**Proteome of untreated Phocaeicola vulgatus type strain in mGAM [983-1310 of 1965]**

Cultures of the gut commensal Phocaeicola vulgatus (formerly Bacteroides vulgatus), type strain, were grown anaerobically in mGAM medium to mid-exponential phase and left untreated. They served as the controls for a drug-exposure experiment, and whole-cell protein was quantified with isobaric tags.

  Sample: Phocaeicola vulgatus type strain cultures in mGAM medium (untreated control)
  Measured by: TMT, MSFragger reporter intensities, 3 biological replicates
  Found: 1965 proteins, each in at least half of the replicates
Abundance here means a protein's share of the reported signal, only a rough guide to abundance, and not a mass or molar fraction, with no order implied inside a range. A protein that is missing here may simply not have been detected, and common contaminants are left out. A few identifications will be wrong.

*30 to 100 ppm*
{"gene": "apt", "protein": "Adenine phosphoribosyltransferase"}
{"gene": "argR", "protein": "Arginine repressor"}
{"gene": "atpB", "protein": "ATP synthase subunit a"}
{"gene": "atpG", "protein": "ATP synthase gamma chain"}
{"gene": "bioC", "protein": "Malonyl-[acyl-carrier protein] O-methyltransferase"}
{"gene": "BVU_0002", "protein": "Putative oxidoreductase"}
{"gene": "BVU_0009", "protein": "Putative long-chain-fatty-acid-CoA ligase"}
{"gene": "BVU_0014", "protein": "Transcriptional regulator"}
{"gene": "BVU_0019", "protein": "Putative outer membrane protein, probably involved in nutrient binding"}
{"gene": "BVU_0033", "protein": "Two-component system sensor histidine kinase/response regulator, hybrid"}
{"gene": "BVU_0076", "protein": "DUF4924 family protein"}
{"gene": "BVU_0084", "protein": "Putative endonuclease/exonuclease/phosphatase family protein"}
{"gene": "BVU_0096", "protein": "Phosphohydrolase"}
{"gene": "BVU_0100", "protein": "Plasmid pRiA4b ORF-3-like protein"}
{"gene": "BVU_0107", "protein": "Putative outer membrane protein, probably involved in nutrient binding"}
{"gene": "BVU_0142", "protein": "YjgP/YjgQ family permease"}
{"gene": "BVU_0145", "protein": "Glycoside hydrolase family 3, candidate beta-glycosidase"}
{"gene": "BVU_0146", "protein": "5'-nucleotidase"}
{"gene": "BVU_0147", "protein": "Putative 5'-nucleotidase/2',3'-cyclic phosphodiesterase"}
{"gene": "BVU_0149", "protein": "Two-component system sensor histidine kinase/response regulator, hybrid"}
{"gene": "BVU_0166", "protein": "Putative outer membrane protein, probably involved in nutrient binding"}
{"gene": "BVU_0167", "protein": "Putative outer membrane protein, probably involved in nutrient binding"}
{"gene": "BVU_0190", "protein": "L-rhamnose mutarotase"}
{"gene": "BVU_0193", "protein": "ABC transporter putative permease"}
{"gene": "BVU_0202", "protein": "Lipoprotein releasing system ATP-binding protein"}
{"gene": "BVU_0204", "protein": "Putative Na+/H+ antiporter"}
{"gene": "BVU_0252", "protein": "N-acetyltransferase"}
{"gene": "BVU_0253", "protein": "Phosphoadenosine phosphosulphate reductase domain-containing protein"}
{"gene": "BVU_0254", "protein": "Putative transcriptional regulator"}
{"gene": "BVU_0339", "protein": "Putative NTP pyrophosphohydrolase"}
{"gene": "BVU_0349", "protein": "Thiamine biosynthesis protein ThiH"}
{"gene": "BVU_0375", "protein": "AsmA family protein"}
{"gene": "BVU_0378", "protein": "Putative zinc protease"}
{"gene": "BVU_0380", "protein": "Two-component system sensor histidine kinase, with response regulator receiver domain"}
{"gene": "BVU_0412", "protein": "Thioredoxin domain-containing protein"}
{"gene": "BVU_0421", "protein": "Conserved hypothetical exported protein"}
{"gene": "BVU_0424", "protein": "Organic solvent tolerance-like N-terminal domain-containing protein"}
{"gene": "BVU_0474", "protein": "TonB-like protein"}
{"gene": "BVU_0483", "protein": "Transposase"}
{"gene": "BVU_0486", "protein": "ATP-dependent exonuclease sbcC"}
{"gene": "BVU_0517", "protein": "Dihydropteroate synthase"}
{"gene": "BVU_0520", "protein": "Phosphatidylglycerol lysyltransferase C-terminal domain-containing protein"}
{"gene": "BVU_0539", "protein": "Putative outer membrane protein, probably involved in nutrient binding"}
{"gene": "BVU_0541", "protein": "Putative xylanase"}
{"gene": "BVU_0545", "protein": "PASTA domain-containing protein"}
{"gene": "BVU_0565", "protein": "Peptide-N-glycosidase F N-terminal domain-containing protein"}
{"gene": "BVU_0574", "protein": "Acetyl-coenzyme A synthetase"}
{"gene": "BVU_0575", "protein": "Transcriptional regulator"}
{"gene": "BVU_0578", "protein": "Aldo/keto reductase"}
{"gene": "BVU_0581", "protein": "Possible phosphodiesterase/nucleotide pyrophosphatase-like protein"}
{"gene": "BVU_0605", "protein": "Glycoside hydrolase family 23"}
{"gene": "BVU_0620", "protein": "Glycoside hydrolase family 97"}
{"gene": "BVU_0634", "protein": "ATP-dependent Clp protease, ATP-binding subunit ClpA"}
{"gene": "BVU_0673", "protein": "Uncharacterized protein"}
{"gene": "BVU_0692", "protein": "Putative UDP-N-acetylglucosamine 2-epimerase"}
{"gene": "BVU_0694", "protein": "Putative epimerase/dehydratase"}
{"gene": "BVU_0734", "protein": "Putative anti-sigma factor"}
{"gene": "BVU_0745", "protein": "Putative outer membrane protein, probably involved in nutrient binding"}
{"gene": "BVU_0747", "protein": "Two-component system sensor histidine kinase/response regulator, hybrid"}
{"gene": "BVU_0763", "protein": "Putative outer membrane protein, probably involved in nutrient binding"}
{"gene": "BVU_0777", "protein": "Transmembrane protein"}
{"gene": "BVU_0864", "protein": "Riboflavin biosynthesis protein RibD"}
{"gene": "BVU_0887", "protein": "Octopine dehydrogenase"}
{"gene": "BVU_0891", "protein": "Glycosyltransferase family 4"}
{"gene": "BVU_0946", "protein": "Putative outer membrane protein, probably involved in nutrient binding"}
{"gene": "BVU_0947", "protein": "Putative outer membrane protein, probably involved in nutrient binding"}
{"gene": "BVU_0953", "protein": "AAA domain-containing protein"}
{"gene": "BVU_0970", "protein": "Uncharacterized protein"}
{"gene": "BVU_0975", "protein": "Putative NADH dehydrogenase/NAD(P)H nitroreductase"}
{"gene": "BVU_1000", "protein": "Putative arylsulfatase"}
{"gene": "BVU_1012", "protein": "3-oxoacyl-[acyl-carrier-protein] synthase I"}
{"gene": "BVU_1037", "protein": "DUF3108 domain-containing protein"}
{"gene": "BVU_1048", "protein": "Putative secreted sulfatase"}
{"gene": "BVU_1057", "protein": "Putative anti-sigma factor"}
{"gene": "BVU_1062", "protein": "Putative acetyltransferase"}
{"gene": "BVU_1065", "protein": "3-deoxy-D-manno-octulosonic acid kinase"}
{"gene": "BVU_1067", "protein": "Glycosyltransferase family 2"}
{"gene": "BVU_1076", "protein": "Glycosyltransferase family 2"}
{"gene": "BVU_1079", "protein": "Putative sulfatase"}
{"gene": "BVU_1080", "protein": "Ribonuclease H"}
{"gene": "BVU_1086", "protein": "Putative lipoprotein"}
{"gene": "BVU_1089", "protein": "NAD-dependent epimerase"}
{"gene": "BVU_1114", "protein": "AAA-ATPase-like domain-containing protein"}
{"gene": "BVU_1182", "protein": "Endonuclease/exonuclease/phosphatase domain-containing protein"}
{"gene": "BVU_1204", "protein": "2-dehydropantoate 2-reductase"}
{"gene": "BVU_1208", "protein": "Octaprenyl-diphosphate synthase"}
{"gene": "BVU_1225", "protein": "DUF4988 domain-containing protein"}
{"gene": "BVU_1246", "protein": "Glycoside hydrolase family 29"}
{"gene": "BVU_1248", "protein": "Thioesterase domain-containing protein"}
{"gene": "BVU_1280", "protein": "AAA-ATPase-like domain-containing protein"}
{"gene": "BVU_1292", "protein": "Dipeptidyl-peptidase"}
{"gene": "BVU_1343", "protein": "Cephalosporin-C deacetylase"}
{"gene": "BVU_1363", "protein": "Acetyltransferase"}
{"gene": "BVU_1364", "protein": "Glycoside hydrolase family 63"}
{"gene": "BVU_1408", "protein": "dGTP triphosphohydrolase"}
{"gene": "BVU_1421", "protein": "Formate C-acetyltransferase"}
{"gene": "BVU_1437", "protein": "Abi family protein"}
{"gene": "BVU_1443", "protein": "Uncharacterized protein"}
{"gene": "BVU_1459", "protein": "Putative acetyltransferase"}
{"gene": "BVU_1478", "protein": "DUF4988 domain-containing protein"}
{"gene": "BVU_1487", "protein": "Putative TonB-dependent receptor"}
{"gene": "BVU_1488", "protein": "RNA polymerase ECF-type sigma factor"}
{"gene": "BVU_1498", "protein": "Schlafen AlbA-2 domain-containing protein"}
{"gene": "BVU_1605", "protein": "Nitroreductase"}
{"gene": "BVU_1638", "protein": "2-hydroxyhepta-2,4-diene-1,7-dioate isomerase"}
{"gene": "BVU_1678", "protein": "Putative oxalate:formate antiporter"}
{"gene": "BVU_1745", "protein": "Glycoside hydrolase family 29"}
{"gene": "BVU_1749", "protein": "Glycoside hydrolase family 88, candidate delta-4,5 unsaturated glucuronyl hydrolase"}
{"gene": "BVU_1752", "protein": "Putative NADH dehydrogenase chain L"}
{"gene": "BVU_1776", "protein": "HU domain-containing protein"}
{"gene": "BVU_1793", "protein": "Helicase ATP-binding domain-containing protein"}
{"gene": "BVU_1829", "protein": "Putative DNA polymerase III, delta subunit"}
{"gene": "BVU_1830", "protein": "Methylenetetrahydrofolate reductase"}
{"gene": "BVU_1831", "protein": "Putative phospholipid biosynthesis related protein"}
{"gene": "BVU_1839", "protein": "Haloacid dehalogenase-like hydrolase"}
{"gene": "BVU_1851", "protein": "Putative outer membrane protein, probably involved in nutrient binding"}
{"gene": "BVU_1855", "protein": "Putative outer membrane protein, probably involved in nutrient binding"}
{"gene": "BVU_1860", "protein": "Glycoside hydrolase family 89"}
{"gene": "BVU_1868", "protein": "AAA-ATPase-like domain-containing protein"}
{"gene": "BVU_1877", "protein": "Putative biotin-(Acetyl-CoA carboxylase) synthetase"}
{"gene": "BVU_1904", "protein": "Putative methyltransferase"}
{"gene": "BVU_1912", "protein": "Glycoside hydrolase family 23"}
{"gene": "BVU_1915", "protein": "ParA family ATPase"}
{"gene": "BVU_1928", "protein": "Cytidine/deoxycytidylate deaminase"}
{"gene": "BVU_1953", "protein": "DUF6249 domain-containing protein"}
{"gene": "BVU_1957", "protein": "Thioesterase domain-containing protein"}
{"gene": "BVU_1965", "protein": "Putative NADH:flavin oxidoreductase"}
{"gene": "BVU_1968", "protein": "Putative ABC transporter ATP-binding protein"}
{"gene": "BVU_1973", "protein": "Nitroreductase family protein"}
{"gene": "BVU_1976", "protein": "Oxaloacetate decarboxylase beta chain"}
{"gene": "BVU_1997", "protein": "Putative integral membrane protein"}
{"gene": "BVU_2006", "protein": "3-isopropylmalate dehydratase"}
{"gene": "BVU_2017", "protein": "Putative iron uptake regulation protein"}
{"gene": "BVU_2035", "protein": "Putative metal resistance related exported protein"}
{"gene": "BVU_2036", "protein": "AcrB/AcrD/AcrF family cation efflux system protein"}
{"gene": "BVU_2082", "protein": "6-carboxy-5,6,7,8-tetrahydropterin synthase"}
{"gene": "BVU_2085", "protein": "Uracil-DNA glycosylase family protein"}
{"gene": "BVU_2091", "protein": "UPF0597 protein BVU_2091"}
{"gene": "BVU_2102", "protein": "Uncharacterized protein"}
{"gene": "BVU_2154", "protein": "Two-component system sensor histidine kinase/response regulator, hybrid"}
{"gene": "BVU_2155", "protein": "Six-hairpin glycosidase"}
{"gene": "BVU_2166", "protein": "Putative outer membrane protein, probably involved in nutrient binding"}
{"gene": "BVU_2170", "protein": "Glycoside hydrolase family 30, candidate beta-glycosidase"}
{"gene": "BVU_2172", "protein": "Gylcosyl hydrolase 115 C-terminal domain-containing protein"}
{"gene": "BVU_2235", "protein": "DUF3352 domain-containing protein"}
{"gene": "BVU_2242", "protein": "Putative transferase, DdaH family protein"}
{"gene": "BVU_2256", "protein": "Putative integral membrane protein, with calcineurin-like phosphoesterase domain"}
{"gene": "BVU_2261", "protein": "DUF4136 domain-containing protein"}
{"gene": "BVU_2264", "protein": "Aminotransferase"}
{"gene": "BVU_2275", "protein": "Putative aspartate aminotransferase"}
{"gene": "BVU_2284", "protein": "Acyltransferase family protein"}
{"gene": "BVU_2293", "protein": "Uncharacterized protein"}
{"gene": "BVU_2303", "protein": "HU domain-containing protein"}
{"gene": "BVU_2307", "protein": "Putative GFO/IDH/MocA-family oxidoreductase"}
{"gene": "BVU_2310", "protein": "Ketoisovalerate oxidoreductase subunit VorA"}
{"gene": "BVU_2317", "protein": "Ribose 5-phosphate isomerase B"}
{"gene": "BVU_2319", "protein": "Xylulose kinase"}
{"gene": "BVU_2324", "protein": "Aldose 1-epimerase"}
{"gene": "BVU_2334", "protein": "Cytidine deaminase"}
{"gene": "BVU_2337", "protein": "DUF4476 domain-containing protein"}
{"gene": "BVU_2343", "protein": "ABC transporter permease"}
{"gene": "BVU_2354", "protein": "Two-component system response regulator"}
{"gene": "BVU_2366", "protein": "Transcriptional regulator, involved in iron uptake"}
{"gene": "BVU_2415", "protein": "Putative O-succinylbenzoate--CoA ligase"}
{"gene": "BVU_2419", "protein": "isochorismate synthase"}
{"gene": "BVU_2442", "protein": "DUF4738 domain-containing protein"}
{"gene": "BVU_2444", "protein": "L-serine dehydratase"}
{"gene": "BVU_2447", "protein": "Putative outer membrane protein, probably involved in nutrient binding"}
{"gene": "BVU_2479", "protein": "DUF304 domain-containing protein"}
{"gene": "BVU_2494", "protein": "Putative NADH dehydrogenase/NAD(P)H nitroreductase"}
{"gene": "BVU_2499", "protein": "Putative dehydrogenase"}
{"gene": "BVU_2507", "protein": "Putative lipoprotein"}
{"gene": "BVU_2530", "protein": "Aminoglycoside phosphotransferase domain-containing protein"}
{"gene": "BVU_2544", "protein": "Phosphate starvation-inducible protein PhoH"}
{"gene": "BVU_2557", "protein": "Acyl-ACP thioesterase"}
{"gene": "BVU_2566", "protein": "DUF4105 domain-containing protein"}
{"gene": "BVU_2569", "protein": "Tetratricopeptide repeat protein"}
{"gene": "BVU_2570", "protein": "Uncharacterized protein"}
{"gene": "BVU_2575", "protein": "NTP pyrophosphohydrolase MazG putative catalytic core domain-containing protein"}
{"gene": "BVU_2599", "protein": "DUF4837 family protein"}
{"gene": "BVU_2609", "protein": "Transcriptional regulator"}
{"gene": "BVU_2623", "protein": "5-formyltetrahydrofolate cyclo-ligase"}
{"gene": "BVU_2625", "protein": "Deoxycytidylate deaminase"}
{"gene": "BVU_2633", "protein": "Lipoprotein"}
{"gene": "BVU_2689", "protein": "Putative transport protein"}
{"gene": "BVU_2696", "protein": "F5/8 type C domain-containing protein"}
{"gene": "BVU_2697", "protein": "Putative sialic acid-specific acetylesterase II"}
{"gene": "BVU_2698", "protein": "DUF5703 domain-containing protein"}
{"gene": "BVU_2714", "protein": "Probable two-component system response regulator"}
{"gene": "BVU_2724", "protein": "Putative chaperone DnAJ"}
{"gene": "BVU_2726", "protein": "2',3'-cyclic-nucleotide 2'-phosphodiesterase"}
{"gene": "BVU_2745", "protein": "Putative phosphatase/phosphohexomutase"}
{"gene": "BVU_2764", "protein": "DNA alkylation repair protein"}
{"gene": "BVU_2767", "protein": "Phage shock protein PspC N-terminal domain-containing protein"}
{"gene": "BVU_2791", "protein": "Anaerobic C4-dicarboxylate transporter dcuB"}
{"gene": "BVU_2799", "protein": "Cytochrome D ubiquinol oxidase subunit I"}
{"gene": "BVU_2872", "protein": "Uncharacterized protein"}
{"gene": "BVU_2874", "protein": "Hemerythrin-like domain-containing protein"}
{"gene": "BVU_2875", "protein": "Transcriptional regulator"}
{"gene": "BVU_2879", "protein": "Pyruvate formate-lyase-activating enzyme"}
{"gene": "BVU_2887", "protein": "Ferrous iron transport protein B"}
{"gene": "BVU_2903", "protein": "NADH pyrophosphatase"}
{"gene": "BVU_2938", "protein": "DUF3805 domain-containing protein"}
{"gene": "BVU_2946", "protein": "UDP-N-acetylglucosamine 2-epimerase"}
{"gene": "BVU_2948", "protein": "Glycosyltransferase"}
{"gene": "BVU_2979", "protein": "Glycoside hydrolase family 95"}
{"gene": "BVU_3010", "protein": "DNA helicase"}
{"gene": "BVU_3015", "protein": "Oxidoreductase, Fe-dependent alcohol dehydrogenase family"}
{"gene": "BVU_3018", "protein": "Putative acylaminoacyl-peptidase"}
{"gene": "BVU_3022", "protein": "DUF3298 and DUF4163 domain-containing protein"}
{"gene": "BVU_3036", "protein": "Putative patatin-like phospholipase"}
{"gene": "BVU_3047", "protein": "Cys-tRNA(Pro)/Cys-tRNA(Cys) deacylase"}
{"gene": "BVU_3048", "protein": "Putative H+/peptide symporter"}
{"gene": "BVU_3054", "protein": "Transcriptional regulator"}
{"gene": "BVU_3064", "protein": "Putative tRNA/rRNA methyltransferase"}
{"gene": "BVU_3065", "protein": "Putative surface membrane protein"}
{"gene": "BVU_3081", "protein": "Precorrin-4 C11-methyltransferase"}
{"gene": "BVU_3084", "protein": "Flavoredoxin, putative"}
{"gene": "BVU_3095", "protein": "TonB-dependent outer membrane receptor"}
{"gene": "BVU_3112", "protein": "Putative potassium uptake protein"}
{"gene": "BVU_3152", "protein": "FHA domain-containing protein"}
{"gene": "BVU_3153", "protein": "SPOR domain-containing protein"}
{"gene": "BVU_3160", "protein": "Haloacid dehalogenase-like hydrolase"}
{"gene": "BVU_3210", "protein": "Glycosyltransferase family 11"}
{"gene": "BVU_3245", "protein": "Glycoside hydrolase family 20, candidate beta-N-acetylhexosaminidase"}
{"gene": "BVU_3249", "protein": "DNA recombination protein RmuC"}
{"gene": "BVU_3274", "protein": "Putative maltose O-acetyltransferase"}
{"gene": "BVU_3295", "protein": "Putative universal stress protein UspA"}
{"gene": "BVU_3323", "protein": "YhcH/YjgK/YiaL family protein"}
{"gene": "BVU_3339", "protein": "Flavoredoxin"}
{"gene": "BVU_3351", "protein": "Putative UDP-N-acetylglucosamine 2-epimerase"}
{"gene": "BVU_3389", "protein": "Putative DNA mismatch repair protein mutS"}
{"gene": "BVU_3435", "protein": "Lipoprotein"}
{"gene": "BVU_3439", "protein": "Peptidyl-dipeptidase"}
{"gene": "BVU_3461", "protein": "AAA-ATPase-like domain-containing protein"}
{"gene": "BVU_3465", "protein": "PD-(D/E)XK endonuclease-like domain-containing protein"}
{"gene": "BVU_3489", "protein": "DUF3244 domain-containing protein"}
{"gene": "BVU_3516", "protein": "Fructose-bisphosphate aldolase class I"}
{"gene": "BVU_3550", "protein": "Thiamine phosphate pyrophosphorylase"}
{"gene": "BVU_3583", "protein": "DAGKc domain-containing protein"}
{"gene": "BVU_3608", "protein": "ABC transporter permease"}
{"gene": "BVU_3611", "protein": "Ribosomal RNA small subunit methyltransferase E"}
{"gene": "BVU_3614", "protein": "DUF5024 domain-containing protein"}
{"gene": "BVU_3639", "protein": "Putative sugar transporter"}
{"gene": "BVU_3646", "protein": "WD40-like Beta Propeller Repeat"}
{"gene": "BVU_3650", "protein": "GAF domain-containing protein involved in signal transduction"}
{"gene": "BVU_3669", "protein": "Putative ATPase involved in transport"}
{"gene": "BVU_3691", "protein": "DUF4325 domain-containing protein"}
{"gene": "BVU_3743", "protein": "Schlafen AlbA-2 domain-containing protein"}
{"gene": "BVU_3751", "protein": "Putative cellulase M and related protein"}
{"gene": "BVU_3775", "protein": "MaoC-like domain-containing protein"}
{"gene": "BVU_3786", "protein": "AAA domain-containing protein"}
{"gene": "BVU_3806", "protein": "Peptidase M23 domain-containing protein"}
{"gene": "BVU_3813", "protein": "Putative transcriptional regulator"}
{"gene": "BVU_3835", "protein": "Sialic acid-specific 9-O-acetylesterase"}
{"gene": "BVU_3844", "protein": "Glycoside hydrolase family 2, candidate beta-glycosidase"}
{"gene": "BVU_3866", "protein": "Fucose isomerase"}
{"gene": "BVU_3868", "protein": "Pyridoxal phosphate homeostasis protein"}
{"gene": "BVU_3873", "protein": "Cyclic nucleotide-binding domain-containing protein"}
{"gene": "BVU_3874", "protein": "Dipeptidase"}
{"gene": "BVU_3884", "protein": "Nucleotidyltransferase"}
{"gene": "BVU_3892", "protein": "threonine ammonia-lyase"}
{"gene": "BVU_3895", "protein": "Glutamate decarboxylase"}
{"gene": "BVU_3911", "protein": "Putative ATPase, AAA family"}
{"gene": "BVU_3912", "protein": "Lipoprotein"}
{"gene": "BVU_3924", "protein": "Glycosyltransferase family 26"}
{"gene": "BVU_3934", "protein": "Polymerase beta nucleotidyltransferase domain-containing protein"}
{"gene": "BVU_3935", "protein": "Putative outer membrane protein"}
{"gene": "BVU_3942", "protein": "Putative N-acetylglucosamine transferase"}
{"gene": "BVU_3943", "protein": "Putative alkaline phosphatase"}
{"gene": "BVU_3948", "protein": "Glycosyltransferase"}
{"gene": "BVU_3950", "protein": "dTDP-4-dehydrorhamnose 3,5-epimerase"}
{"gene": "BVU_3954", "protein": "Xylulose kinase"}
{"gene": "BVU_3988", "protein": "Phosphomethylpyrimidine kinase"}
{"gene": "BVU_3995", "protein": "Small heat shock protein"}
{"gene": "BVU_3996", "protein": "Two-component system sensor histidine kinase"}
{"gene": "BVU_4001", "protein": "Glutamine synthetase"}
{"gene": "BVU_4053", "protein": "Endonuclease"}
{"gene": "BVU_4063", "protein": "Bacterial lipoprotein (DUF940)"}
{"gene": "BVU_4078", "protein": "Periplasmic linker protein, putative multidrug resistance protein"}
{"gene": "BVU_4084", "protein": "DUF4891 domain-containing protein"}
{"gene": "BVU_4088", "protein": "Anthranilate synthase component I"}
{"gene": "BVU_4105", "protein": "Thioredoxin domain-containing protein"}
{"gene": "BVU_4150", "protein": "HD domain-containing protein"}
{"gene": "BVU_4170", "protein": "DUF262 domain-containing protein"}
{"gene": "BVU_4182", "protein": "Thioredoxin-like fold domain-containing protein"}
{"gene": "BVU_4186", "protein": "Arsenical pump-driving ATPase"}
{"gene": "BVU_4193", "protein": "Putative N-acetylmuramoyl-L-alanine amidase amiA"}
{"gene": "cobT", "protein": "Nicotinate-nucleotide--dimethylbenzimidazole phosphoribosyltransferase"}
{"gene": "dacA", "protein": "Diadenylate cyclase"}
{"gene": "def", "protein": "Peptide deformylase"}
{"gene": "dnaG", "protein": "DNA primase"}
{"gene": "engB", "protein": "Probable GTP-binding protein EngB"}
{"gene": "glmS", "protein": "Glutamine--fructose-6-phosphate aminotransferase [isomerizing]"}
{"gene": "hisF", "protein": "Imidazole glycerol phosphate synthase subunit HisF"}
{"gene": "hisG", "protein": "ATP phosphoribosyltransferase"}
{"gene": "ispD", "protein": "2-C-methyl-D-erythritol 4-phosphate cytidylyltransferase"}
{"gene": "ispH", "protein": "4-hydroxy-3-methylbut-2-enyl diphosphate reductase"}
{"gene": "menD", "protein": "2-succinyl-5-enolpyruvyl-6-hydroxy-3-cyclohexene-1-carboxylate synthase"}
{"gene": "menG", "protein": "Demethylmenaquinone methyltransferase"}
{"gene": "metAA", "protein": "Homoserine O-acetyltransferase"}
{"gene": "mfd", "protein": "Transcription-repair-coupling factor"}
{"gene": "mnmA3", "protein": "tRNA-specific 2-thiouridylase MnmA 3"}
{"gene": "murB", "protein": "UDP-N-acetylenolpyruvoylglucosamine reductase"}
{"gene": "nuoI", "protein": "NADH-quinone oxidoreductase subunit I"}
{"gene": "pdxB", "protein": "Erythronate-4-phosphate dehydrogenase"}
{"gene": "potA", "protein": "Spermidine/putrescine import ATP-binding protein PotA"}
{"gene": "prmA", "protein": "Ribosomal protein L11 methyltransferase"}
{"gene": "proB", "protein": "Glutamate 5-kinase"}
{"gene": "purE", "protein": "N5-carboxyaminoimidazole ribonucleotide mutase"}
{"gene": "purN", "protein": "Phosphoribosylglycinamide formyltransferase"}
{"gene": "queC", "protein": "7-cyano-7-deazaguanine synthase"}
{"gene": "rex", "protein": "Redox-sensing transcriptional repressor Rex"}
{"gene": "ribH", "protein": "6,7-dimethyl-8-ribityllumazine synthase"}
{"gene": "rlmN", "protein": "Probable dual-specificity RNA methyltransferase RlmN"}
{"gene": "rnfG", "protein": "Ion-translocating oxidoreductase complex subunit G"}
{"gene": "rsgA", "protein": "Small ribosomal subunit biogenesis GTPase RsgA"}
{"gene": "rsmA", "protein": "Ribosomal RNA small subunit methyltransferase A"}
{"gene": "rsmG", "protein": "Ribosomal RNA small subunit methyltransferase G"}
{"gene": "ruvB", "protein": "Holliday junction branch migration complex subunit RuvB"}
{"gene": "sbcD", "protein": "Nuclease SbcCD subunit D"}
{"gene": "surE", "protein": "5'-nucleotidase SurE"}
{"gene": "tadA", "protein": "tRNA-specific adenosine deaminase"}
{"gene": "tal", "protein": "Probable transaldolase"}
{"gene": "trmD", "protein": "tRNA (guanine-N(1)-)-methyltransferase"}
{"gene": "trpD", "protein": "Anthranilate phosphoribosyltransferase"}
{"gene": "truB", "protein": "tRNA pseudouridine synthase B"}
{"gene": "ybeY", "protein": "Endoribonuclease YbeY"}